Valine supplementation of Escherichia coli with editing-deficient isoleucyl-tRNA synthetase and intact clpB (rows 1–205 of 411)

Escherichia coli carrying an editing-deficient isoleucyl-tRNA synthetase, with the ClpB disaggregase intact, were grown with or without added valine. Without editing, the enzyme leaves valine mischarged on isoleucine tRNA. Supplementation therefore increases isoleucine-to-valine substitutions in newly made proteins, which promotes misfolding and aggregation.

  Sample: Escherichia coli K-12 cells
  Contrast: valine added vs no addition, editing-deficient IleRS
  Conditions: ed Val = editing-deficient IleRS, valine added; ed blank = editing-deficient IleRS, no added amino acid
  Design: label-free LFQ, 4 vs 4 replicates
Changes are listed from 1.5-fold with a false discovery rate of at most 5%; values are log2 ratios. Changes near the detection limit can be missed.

Of 2007 proteins tested, 174 were higher and 237 lower in “ed Val” than in “ed blank”.

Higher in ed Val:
Symbol,Protein id,Description,Log2 fold change
hiuH,P76341,5-hydroxyisourate hydrolase,+4.0
yfdX,P76520,Protein YfdX,+2.6
mutM,P05523,Formamidopyrimidine-DNA glycosylase,+2.6
yegR,P76406,Uncharacterized protein YegR,+2.5
fxsA,P37147,UPF0716 protein FxsA,+2.3
dnaJ,P08622,Chaperone protein DnaJ,+2.2
clpB,P63284,Chaperone protein ClpB,+2.2
groES,P0A6F9,Co-chaperonin GroES,+2.2
ycjF,P0A8R7,UPF0283 membrane protein YcjF,+2.2
betT,P0ABC9,High-affinity choline transport protein,+2.1
htpG,P0A6Z3,Chaperone protein HtpG,+2.1
ybfA,P0AAU2,Uncharacterized protein YbfA,+1.9
groEL,P0A6F5,Chaperonin GroEL,+1.9
dnaK,P0A6Y8,Chaperone protein DnaK,+1.9
hslV,P0A7B8,ATP-dependent protease subunit HslV,+1.9
ybcL,P77368,UPF0098 protein YbcL,+1.9
treC,P28904,Trehalose-6-phosphate hydrolase,+1.9
hslO,P0A6Y5,33 kDa chaperonin,+1.9
gltP,P21345,Proton/glutamate-aspartate symporter,+1.8
ymgG,Q7DFV3,UPF0757 protein YmgG,+1.8
ibpA,P0C054,Small heat shock protein IbpA,+1.8
grpE,P09372,Protein GrpE,+1.7
ycjX,P76046,Ras-like GTPase YcjX,+1.7
betB,P17445,Betaine aldehyde dehydrogenase,+1.7
nrdD,P28903,Anaerobic ribonucleoside-triphosphate reductase,+1.6
lon,P0A9M0,Lon protease,+1.6
ybeD,P0A8J4,UPF0250 protein YbeD,+1.6
cysA,P16676,Sulfate/thiosulfate import ATP-binding protein CysA,+1.5
treB,P36672,PTS system trehalose-specific EIIBC component,+1.5
bioB,P12996,Biotin synthase,+1.4
ydeI,P31130,Uncharacterized protein YdeI,+1.4
ymgD,P0AB46,Uncharacterized protein YmgD,+1.3
hslJ,P52644,Heat shock protein HslJ,+1.3
cnoX,P77395,Chaperedoxin,+1.3
yqjK,Q47710,Uncharacterized protein YqjK,+1.3
fadE,Q47146,Acyl-coenzyme A dehydrogenase,+1.2
hslU,P0A6H5,ATP-dependent protease ATPase subunit HslU,+1.2
ybgS,P0AAV6,Uncharacterized protein YbgS,+1.2
cysP,P16700,Thiosulfate-binding protein,+1.2
proX,P0AFM2,Glycine betaine/proline betaine-binding periplasmic protein,+1.2
ygdI,P65292,Uncharacterized lipoprotein YgdI,+1.2
ydcY,P64455,Uncharacterized protein YdcY,+1.2
sodC,P0AGD1,Superoxide dismutase [Cu-Zn],+1.2
msrP,P76342,Protein-methionine-sulfoxide reductase catalytic subunit MsrP,+1.2
sra,P68191,Stationary-phase-induced ribosome-associated protein,+1.1
dgcJ,P76237,Probable diguanylate cyclase DgcJ,+1.1
clpS,P0A8Q6,ATP-dependent Clp protease adapter protein ClpS,+1.1
sbp,P0AG78,Sulfate-binding protein,+1.1
yqjC,P42616,Protein YqjC,+1.1
dadA,P0A6J5,D-amino acid dehydrogenase,+1.1
pflA,P0A9N4,Pyruvate formate-lyase 1-activating enzyme,+1.1
rpoS,P13445,RNA polymerase sigma factor RpoS,+1.1
cysH,P17854,Phosphoadenosine 5'-phosphosulfate reductase,+1.1
rlmE,P0C0R7,Ribosomal RNA large subunit methyltransferase E,+1.0
yjbJ,P68206,UPF0337 protein YjbJ,+1.0
cpxP,P0AE85,Periplasmic protein CpxP,+1.0
bioD1,P13000,ATP-dependent dethiobiotin synthetase BioD 1,+1.0
ybeZ,P0A9K3,PhoH-like protein,+1.0
ompX,P0A917,Outer membrane protein X,+1.0
clpA,P0ABH9,ATP-dependent Clp protease ATP-binding subunit ClpA,+1.0
secB,P0AG86,Protein-export protein SecB,+1.0
ihfA,P0A6X7,Integration host factor subunit alpha,+1.0
yebF,P33219,Protein YebF,+1.0
zntA,P37617,Zinc/cadmium/lead-transporting P-type ATPase,+1.0
raiA,P0AD49,Ribosome-associated inhibitor A,+1.0
osmC,P0C0L2,Peroxiredoxin OsmC,+1.0
eco,P23827,Ecotin,+1.0
ldhA,P52643,D-lactate dehydrogenase,+0.9
gcvT,P27248,Aminomethyltransferase,+0.9
idi,Q46822,Isopentenyl-diphosphate Delta-isomerase,+0.9
ybhG,P75777,UPF0194 membrane protein YbhG,+0.9
pstS,P0AG82,Phosphate-binding protein PstS,+0.9
yegP,P76402,UPF0339 protein YegP,+0.9
rpsO,P0ADZ4,Small ribosomal subunit protein uS15,+0.9
yqhD,Q46856,NADPH-dependent aldehyde reductase YqhD,+0.9
yhhA,P0ADX7,Uncharacterized protein YhhA,+0.9
iscA,P0AAC8,Iron-binding protein IscA,+0.9
yaiA,P0AAN5,Uncharacterized protein YaiA,+0.9
yebG,P0ACY9,Uncharacterized protein YebG,+0.9
ftnA,P0A998,Bacterial non-heme ferritin,+0.9
ivy,P0AD59,Inhibitor of vertebrate lysozyme,+0.9
ilvN,P0ADF8,Acetolactate synthase isozyme 1 small subunit,+0.9
cysW,P0AEB0,Sulfate transport system permease protein CysW,+0.9
msrB,P0A746,Peptide methionine sulfoxide reductase MsrB,+0.8
slyX,P0A8R4,Protein SlyX,+0.8
yidQ,P0ADM4,Uncharacterized protein YidQ,+0.8
rbsA,P04983,Ribose import ATP-binding protein RbsA,+0.8
asnA,P00963,Aspartate--ammonia ligase,+0.8

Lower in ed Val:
Gene name,Protein id,Name,Log2 fold change
puuC,P23883,NADP/NAD-dependent aldehyde dehydrogenase PuuC,-3.8
nrdE,P39452,Ribonucleoside-diphosphate reductase 2 subunit alpha,-3.6
ydcI,P77171,Uncharacterized HTH-type transcriptional regulator YdcI,-3.2
ybiX,P75779,PKHD-type hydroxylase YbiX,-3.2
mdtF,P37637,Multidrug resistance protein MdtF,-3.1
fiu,P75780,Catecholate siderophore receptor Fiu,-2.8
gatZ,P0C8J8,"D-tagatose-1,6-bisphosphate aldolase subunit GatZ",-2.7
entC,P0AEJ2,Isochorismate synthase EntC,-2.6
glsA1,P77454,Glutaminase 1,-2.5
puuE,P50457,4-aminobutyrate aminotransferase PuuE,-2.4
malM,P03841,Maltose operon periplasmic protein,-2.4
fepA,P05825,Ferrienterobactin receptor,-2.3
entB,P0ADI4,Enterobactin synthase component B,-2.2
fepC,P23878,Ferric enterobactin transport ATP-binding protein FepC,-2.2
alaA,P0A959,Glutamate-pyruvate aminotransferase AlaA,-2.2
cirA,P17315,Colicin I receptor,-2.2
entE,P10378,Enterobactin synthase component E,-2.1
hdeB,P0AET2,Acid stress chaperone HdeB,-2.1
mdtE,P37636,Multidrug resistance protein MdtE,-2.1
gatY,P0C8J6,"D-tagatose-1,6-bisphosphate aldolase subunit GatY",-2.0
gatD,P0A9S3,Galactitol 1-phosphate 5-dehydrogenase,-2.0
gadB,P69910,Glutamate decarboxylase beta,-1.9
entF,P11454,Enterobactin synthase component F,-1.9
epmB,P39280,"L-lysine 2,3-aminomutase",-1.9
hdeD,P0AET5,Protein HdeD,-1.9
efeB,P31545,Deferrochelatase,-1.9
aroF,P00888,"Phospho-2-dehydro-3-deoxyheptonate aldolase, Tyr-sensitive",-1.8
lamB,P02943,Maltoporin,-1.8
malE,P0AEX9,Maltose/maltodextrin-binding periplasmic protein,-1.8
malT,P06993,HTH-type transcriptional regulator MalT,-1.8
aldA,P25553,Lactaldehyde dehydrogenase,-1.7
rlhA,P76104,23S rRNA 5-hydroxycytidine C2501 synthase,-1.7
slp,P37194,Outer membrane protein Slp,-1.7
yebV,P64503,Uncharacterized protein YebV,-1.6
gadA,P69908,Glutamate decarboxylase alpha,-1.6
glgP,P0AC86,Glycogen phosphorylase,-1.6
entA,P15047,"2,3-dihydro-2,3-dihydroxybenzoate dehydrogenase",-1.6
csgD,P52106,CsgBAC operon transcriptional regulatory protein,-1.6
cusA,P38054,Cation efflux system protein CusA,-1.6
gadC,P63235,Glutamate/gamma-aminobutyrate antiporter,-1.6
ascG,P24242,HTH-type transcriptional regulator AscG,-1.6
gatA,P69828,PTS system galactitol-specific EIIA component,-1.5
metE,P25665,5-methyltetrahydropteroyltriglutamate--homocysteine methyltransferase,-1.5
ybjX,P75829,Uncharacterized protein YbjX,-1.5
patD,P77674,Gamma-aminobutyraldehyde dehydrogenase,-1.5
glf,P37747,UDP-galactopyranose mutase,-1.5
puuR,P0A9U6,HTH-type transcriptional regulator PuuR,-1.4
dcuR,P0AD01,Transcriptional regulatory protein DcuR,-1.4
amyA,P26612,Cytoplasmic alpha-amylase,-1.4
bcsE,P37657,Cyclic di-GMP binding protein BcsE,-1.3
malP,P00490,Maltodextrin phosphorylase,-1.3
waaJ,P27129,"Lipopolysaccharide 1,2-glucosyltransferase",-1.3
metH,P13009,Methionine synthase,-1.3
yeiE,P0ACR4,Uncharacterized HTH-type transcriptional regulator YeiE,-1.3
exoX,P0AEK0,Exodeoxyribonuclease 10,-1.3
glgC,P0A6V1,Glucose-1-phosphate adenylyltransferase,-1.2
plsX,P27247,Phosphate acyltransferase,-1.2
yddB,P31827,Uncharacterized protein YddB,-1.2
ggt,P18956,Glutathione hydrolase proenzyme,-1.2
cfa,P0A9H7,Cyclopropane-fatty-acyl-phospholipid synthase,-1.2
hexR,P46118,HTH-type transcriptional regulator HexR,-1.2
fadR,P0A8V6,Fatty acid metabolism regulator protein,-1.2
iclR,P16528,Transcriptional repressor IclR,-1.2
rclA,P77212,Probable pyridine nucleotide-disulfide oxidoreductase RclA,-1.2
rfbC,P37745,"dTDP-4-dehydrorhamnose 3,5-epimerase",-1.2
livJ,P0AD96,Leu/Ile/Val-binding protein,-1.2
argA,P0A6C5,Amino-acid acetyltransferase,-1.1
epd,P0A9B6,D-erythrose-4-phosphate dehydrogenase,-1.1
fhuC,P07821,Iron(3+)-hydroxamate import ATP-binding protein FhuC,-1.1
malQ,P15977,4-alpha-glucanotransferase,-1.1
rimO,P0AEI4,Ribosomal protein uS12 methylthiotransferase RimO,-1.1
uraA,P0AGM7,Uracil permease,-1.1
fhuE,P16869,Hydroxamate siderophore receptor FhuE,-1.1
evgA,P0ACZ4,DNA-binding transcriptional activator EvgA,-1.1
thyA,P0A884,Thymidylate synthase,-1.1
cobT,P36562,Nicotinate-nucleotide--dimethylbenzimidazole phosphoribosyltransferase,-1.1
treF,P62601,Cytoplasmic trehalase,-1.1
rstA,P52108,Transcriptional regulatory protein RstA,-1.1
yfdH,P77293,Prophage bactoprenol glucosyl transferase homolog,-1.1
frlR,P45544,Probable fructoselysine utilization operon transcriptional repressor,-1.1
bioD2,P0A6E9,ATP-dependent dethiobiotin synthetase BioD 2,-1.1
fecA,P13036,Fe(3+) dicitrate transport protein FecA,-1.1
appA,P07102,Phytase AppA,-1.0
mrr,P24202,Type IV methyl-directed restriction enzyme EcoKMrr,-1.0
glgX,P15067,Glycogen debranching enzyme,-1.0
pqqL,P31828,Probable zinc protease PqqL,-1.0
metAS,P07623,Homoserine O-succinyltransferase,-1.0
dcm,P0AED9,DNA-cytosine methyltransferase,-1.0
tag,P05100,DNA-3-methyladenine glycosylase 1,-1.0

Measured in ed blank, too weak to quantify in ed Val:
Symbol,Accession,Protein,Replicates detected
gadE,P63204,Transcriptional regulator GadE,4/4
fes,P13039,Iron(III) enterobactin esterase,4/4
shiA,P76350,Shikimate transporter,4/4
topB,P14294,DNA topoisomerase 3,4/4
fhuF,P39405,Ferric siderophore reductase,4/4
glnP,P0AEQ6,Glutamine transport system permease protein GlnP,4/4
ylaC,P0AAS0,Inner membrane protein YlaC,4/4
fecR,P23485,Ferric citrate uptake sigma factor regulator FecR,4/4
wbbJ,P37750,Putative lipopolysaccharide biosynthesis O-acetyl transferase WbbJ,4/4
dgcP,P76245,Diguanylate cyclase DgcP,4/4
insH21/insH11/insH10/…,A0A385XJE6,Transposase InsH for insertion sequence element IS5U,4/4
mhpR,P77569,DNA-binding transcriptional activator MhpR,4/4
ycjW,P77615,Uncharacterized HTH-type transcriptional regulator YcjW,4/4
glxK,P77364,Glycerate 3-kinase,4/4
pdeI,P75800,Probable cyclic di-GMP phosphodiesterase PdeI,4/4
smrA,P76053,Probable DNA endonuclease SmrA,4/4
mcrB,P15005,Type IV methyl-directed restriction enzyme EcoKMcrB subunit,4/4
yfhH,P37767,Uncharacterized HTH-type transcriptional regulator YfhH,4/4
yeaH,P76235,UPF0229 protein YeaH,4/4
glnK,P0AC55,Nitrogen regulatory protein GlnK,4/4
fimD,P30130,Outer membrane usher protein FimD,4/4
waaZ,P27241,Probable 3-deoxy-manno-octulosonic acid transferase,4/4
ycjY,P76049,Uncharacterized protein YcjY,4/4
malF,P02916,Maltose/maltodextrin transport system permease protein MalF,4/4
hybC,P0ACE0,Hydrogenase-2 large chain,4/4
nrdI,P0A772,Protein NrdI,4/4
mtlR,P0AF10,Mannitol operon repressor,4/4
mglA,P0AAG8,Galactose/methyl galactoside import ATP-binding protein MglA,4/4

ClpB itself rises along with DnaK, DnaJ, GrpE, GroEL, GroES, HtpG, IbpA, HslV, HslO and Lon, consistent with a heat-shock-type response to misfolded protein. Acid-resistance, enterobactin, maltose and galactitol proteins are lower.